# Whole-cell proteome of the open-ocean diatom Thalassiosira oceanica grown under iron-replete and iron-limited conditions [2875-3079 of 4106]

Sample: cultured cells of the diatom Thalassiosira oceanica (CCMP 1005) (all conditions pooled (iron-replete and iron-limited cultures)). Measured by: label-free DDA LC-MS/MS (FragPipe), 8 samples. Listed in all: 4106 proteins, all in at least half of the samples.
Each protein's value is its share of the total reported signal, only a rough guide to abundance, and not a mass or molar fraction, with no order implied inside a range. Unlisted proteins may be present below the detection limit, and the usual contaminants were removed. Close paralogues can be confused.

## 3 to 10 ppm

| gene name | name |
| --- | --- |
| rpoB | DNA-directed RNA polymerase subunit beta |
| rpoC1 | DNA-directed RNA polymerase subunit beta' |
| THAOC_00351 | Sodium/calcium exchanger membrane region domain-containing protein |
| THAOC_00425 | HSA domain-containing protein |
| THAOC_00931 | DUF1084 domain-containing protein |
| THAOC_01049 | SET domain-containing protein |
| THAOC_01061 | ABC1 atypical kinase-like domain-containing protein |
| THAOC_01345 | Uncharacterized protein |
| THAOC_01719 | Uncharacterized protein |
| THAOC_01936 | Uncharacterized protein |
| THAOC_02022 | Uncharacterized protein |
| THAOC_02495 | Uncharacterized protein |
| THAOC_02496 | Cnd3 domain-containing protein |
| THAOC_02627 | KR domain-containing protein |
| THAOC_02638 | glutamine--tRNA ligase |
| THAOC_02747 | TPR_MLP1_2 domain-containing protein |
| THAOC_03175 | Uncharacterized protein |
| THAOC_03331 | Uncharacterized protein |
| THAOC_03407 | Thioredoxin domain-containing protein |
| THAOC_03456 | SUZ domain-containing protein |
| THAOC_03599 | Sulfotransferase domain-containing protein |
| THAOC_03710 | SPX domain-containing protein |
| THAOC_03791 | CHASE domain-containing protein |
| THAOC_03844 | SUZ domain-containing protein |
| THAOC_03978 | Nucleoporin Nup54 alpha-helical domain-containing protein |
| THAOC_04129 | ADP,ATP carrier protein |
| THAOC_04186 | Exonuclease domain-containing protein |
| THAOC_04454 | Bac_rhamnosid_N domain-containing protein |
| THAOC_04473 | Rhodanese domain-containing protein |
| THAOC_04562 | Histone deacetylase interacting domain-containing protein |
| THAOC_04567 | CNNM transmembrane domain-containing protein |
| THAOC_04612 | Uncharacterized protein |
| THAOC_04674 | DUF3598 domain-containing protein |
| THAOC_04686 | Uncharacterized protein |
| THAOC_04989 | Superoxide dismutase |
| THAOC_05078 | Chloride channel protein |
| THAOC_05110 | Uncharacterized protein |
| THAOC_05116 | CS domain-containing protein |
| THAOC_05562 | Uncharacterized protein |
| THAOC_05835 | Pyridoxamine 5'-phosphate oxidase putative domain-containing protein |
| THAOC_05930 | Uncharacterized protein |
| THAOC_05941 | Uncharacterized protein |
| THAOC_05999 | CIA30 domain-containing protein |
| THAOC_06073 | orotate phosphoribosyltransferase |
| THAOC_06134 | Uncharacterized protein |
| THAOC_06256 | Methyltransferase type 11 domain-containing protein |
| THAOC_07595 | T-complex protein 1 subunit delta |
| THAOC_07720 | Leishmanolysin-like peptidase |
| THAOC_07741 | Lipase_3 domain-containing protein |
| THAOC_07792 | protein-ribulosamine 3-kinase |
| THAOC_07849 | Uncharacterized protein |
| THAOC_07916 | Uncharacterized protein |
| THAOC_08204 | 5'-deoxynucleotidase |
| THAOC_08542 | biotin synthase |
| THAOC_08660 | Dihydroorotate dehydrogenase (quinone), mitochondrial |
| THAOC_08794 | BZIP domain-containing protein |
| THAOC_08807 | Uncharacterized protein |
| THAOC_08854 | Uncharacterized protein |
| THAOC_08896 | Uncharacterized protein |
| THAOC_09520 | THIF-type NAD/FAD binding fold domain-containing protein |
| THAOC_09635 | Aa_trans domain-containing protein |
| THAOC_09952 | Uncharacterized protein |
| THAOC_10141 | RCC1-like domain-containing protein |
| THAOC_10198 | PPIase cyclophilin-type domain-containing protein |
| THAOC_10212 | Transcription factor CBF/NF-Y/archaeal histone domain-containing protein |
| THAOC_10291 | Sulfotransferase domain-containing protein |
| THAOC_10436 | Uncharacterized protein |
| THAOC_10735 | Vps4_C domain-containing protein |
| THAOC_11038 | Methyltransferase domain-containing protein |
| THAOC_11171 | GPI inositol-deacylase |
| THAOC_11408 | Methyltransferase FkbM domain-containing protein |
| THAOC_11503 | DUF7495 domain-containing protein |
| THAOC_11919 | ABC transporter domain-containing protein |
| THAOC_12063 | Ornithine aminotransferase |
| THAOC_12168 | Uncharacterized protein |
| THAOC_12449 | LRRNT_2 domain-containing protein |
| THAOC_12599 | Uncharacterized protein |
| THAOC_12662 | Acyltransferase 3 domain-containing protein |
| THAOC_12725 | NAD(P)-binding domain-containing protein |
| THAOC_12761 | Aspartyl/asparaginy/proline hydroxylase domain-containing protein |
| THAOC_12808 | Uncharacterized protein |
| THAOC_12942 | tRNA synthetases class I catalytic domain-containing protein |
| THAOC_13171 | Uncharacterized protein |
| THAOC_13174 | 3-dehydroquinate synthase domain-containing protein |
| THAOC_13192 | Calmodulin |
| THAOC_13255 | SnoaL-like domain-containing protein |
| THAOC_13388 | Class I SAM-dependent methyltransferase |
| THAOC_13560 | 30S ribosomal protein S15 |
| THAOC_13603 | DJ-1/PfpI domain-containing protein |
| THAOC_13606 | chitin synthase |
| THAOC_13635 | Oxidoreductase FAD/NAD(P)-binding domain-containing protein |
| THAOC_13720 | Peptide deformylase |
| THAOC_14258 | AAA+ ATPase domain-containing protein |
| THAOC_14676 | ABC transporter domain-containing protein |
| THAOC_14875 | Uncharacterized protein |
| THAOC_14922 | Imidazole acetol-phosphate transaminase |
| THAOC_14993 | Beta-lactamase-related domain-containing protein |
| THAOC_15066 | Serine aminopeptidase S33 domain-containing protein |
| THAOC_15522 | Uncharacterized protein |
| THAOC_15912 | Solute-binding protein family 3/N-terminal domain-containing protein |
| THAOC_16084 | MRPL25 domain-containing protein |
| THAOC_16169 | TPH domain-containing protein |
| THAOC_16622 | PABS domain-containing protein |
| THAOC_17513 | Sodium/calcium exchanger membrane region domain-containing protein |
| THAOC_17701 | Ion transport domain-containing protein |
| THAOC_17840 | Uncharacterized protein |
| THAOC_18011 | Armadillo repeat-containing domain-containing protein |
| THAOC_18367 | Uncharacterized protein |
| THAOC_18381 | Uncharacterized protein |
| THAOC_18537 | Glycine zipper domain-containing protein |
| THAOC_18595 | Uncharacterized protein |
| THAOC_18705 | Pex14_N domain-containing protein |
| THAOC_19121 | THIF-type NAD/FAD binding fold domain-containing protein |
| THAOC_19484 | Acid phosphatase |
| THAOC_19663 | YHYH domain-containing protein |
| THAOC_20000 | Tryptophan synthase beta chain-like PALP domain-containing protein |
| THAOC_20072 | FACT complex subunit |
| THAOC_20495 | Helicase C-terminal domain-containing protein |
| THAOC_20550 | Uncharacterized protein |
| THAOC_20598 | Thioredoxin domain-containing protein |
| THAOC_20997 | RxLR effector protein |
| THAOC_21062 | DUF5880 domain-containing protein |
| THAOC_21632 | U3 small nucleolar ribonucleoprotein protein MPP10 |
| THAOC_21749 | cGMP-dependent protein kinase |
| THAOC_21827 | Choline/carnitine acyltransferase domain-containing protein |
| THAOC_21905 | Enoyl-CoA hydratase |
| THAOC_22056 | Helicase ATP-binding domain-containing protein |
| THAOC_22116 | Plastid lipid-associated protein/fibrillin conserved domain-containing protein |
| THAOC_22229 | Pre-mRNA-splicing factor SLU7 |
| THAOC_22329 | Thiopurine S-methyltransferase |
| THAOC_22661 | Uncharacterized protein |
| THAOC_23348 | Uncharacterized protein |
| THAOC_23591 | Uncharacterized protein |
| THAOC_23815 | Pept_C1 domain-containing protein |
| THAOC_24307 | GST C-terminal domain-containing protein |
| THAOC_24443 | DEAD-box RNA helicase Q domain-containing protein |
| THAOC_24770 | SAM-dependent MTase RsmB/NOP-type domain-containing protein |
| THAOC_24914 | Uncharacterized protein |
| THAOC_25098 | Uncharacterized protein |
| THAOC_25152 | Uncharacterized protein |
| THAOC_25164 | Multidrug resisitance-associated protein |
| THAOC_25274 | Uncharacterized protein |
| THAOC_25828 | HSF_DOMAIN domain-containing protein |
| THAOC_25957 | TNase-like domain-containing protein |
| THAOC_25974 | DEP domain-containing protein |
| THAOC_26361 | Piwi domain-containing protein |
| THAOC_26773 | Uncharacterized protein |
| THAOC_27288 | ISIP1 isoform B |
| THAOC_27312 | Uncharacterized protein |
| THAOC_27757 | GED domain-containing protein |
| THAOC_27763 | Mitochondrial carrier protein |
| THAOC_27957 | Uncharacterized protein |
| THAOC_28090 | lactoylglutathione lyase |
| THAOC_28409 | JmjC domain-containing protein |
| THAOC_28990 | SET domain-containing protein |
| THAOC_29073 | GB1/RHD3-type G domain-containing protein |
| THAOC_29080 | Uncharacterized protein |
| THAOC_29577 | Protein kinase domain-containing protein |
| THAOC_29973 | PDZ GRASP-type domain-containing protein |
| THAOC_30465 | Uncharacterized protein |
| THAOC_30656 | Solute-binding protein family 3/N-terminal domain-containing protein |
| THAOC_31083 | Uncharacterized protein |
| THAOC_31183 | PDZ domain-containing protein |
| THAOC_31253 | S1 motif domain-containing protein |
| THAOC_31361 | Selenoprotein O |
| THAOC_31485 | Uncharacterized protein |
| THAOC_31577 | Glutamyl-tRNA reductase |
| THAOC_31642 | Uncharacterized protein |
| THAOC_31867 | EF-hand domain-containing protein |
| THAOC_32704 | Uncharacterized protein |
| THAOC_32757 | ML domain-containing protein |
| THAOC_33086 | Uncharacterized protein |
| THAOC_33139 | Multidrug and toxic compound extrusion protein |
| THAOC_33155 | Fatty acid desaturase domain-containing protein |
| THAOC_33177 | Uncharacterized protein |
| THAOC_33411 | Sulfotransferase domain-containing protein |
| THAOC_33495 | PABS domain-containing protein |
| THAOC_33887 | Carbohydrate-binding protein |
| THAOC_34011 | Uncharacterized protein |
| THAOC_34051 | nicotinate phosphoribosyltransferase |
| THAOC_34274 | Ribosomal protein |
| THAOC_34972 | Uncharacterized protein |
| THAOC_35004 | Uncharacterized protein |
| THAOC_35057 | Uncharacterized protein |
| THAOC_35329 | Sulfotransferase domain-containing protein |
| THAOC_35404 | cGMP-dependent protein kinase |
| THAOC_35624 | phosphatidate cytidylyltransferase |
| THAOC_35737 | Fe-S metabolism associated domain-containing protein |
| THAOC_35850 | Carotenoid oxygenase |
| THAOC_35977 | Uncharacterized protein |
| THAOC_36052 | AB hydrolase-1 domain-containing protein |
| THAOC_36099 | Obg domain-containing protein |
| THAOC_36117 | DUF218 domain-containing protein |
| THAOC_36151 | Uncharacterized protein |
| THAOC_36170 | Uncharacterized protein |
| THAOC_36288 | PH domain-containing protein |
| THAOC_36370 | PRA1 family protein |
| THAOC_36511 | PA14 domain-containing protein |
| THAOC_36776 | Uncharacterized protein |
| THAOC_37137 | Polycystin cation channel PKD1/PKD2 domain-containing protein |
| THAOC_37271 | Uncharacterized protein |
| THAOC_37286 | Uncharacterized protein |
| THAOC_37310 | 2Fe-2S ferredoxin-type domain-containing protein |
| THAOC_37692 | S-adenosylmethionine mitochondrial carrier protein |
| THAOC_37839 | Glyceraldehyde-3-phosphate dehydrogenase |